## Proteasome subunit beta (PSMB6) in Macaca mulatta

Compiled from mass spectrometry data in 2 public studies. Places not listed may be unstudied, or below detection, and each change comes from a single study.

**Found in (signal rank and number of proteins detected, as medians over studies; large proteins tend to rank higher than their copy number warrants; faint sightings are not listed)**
* seminal plasma  no. 540 of 1600 (1 study)
* entorhinal cortex  no. 770 of 1300 (1 study)
* primary visual cortex  no. 770 of 1200 (1 study)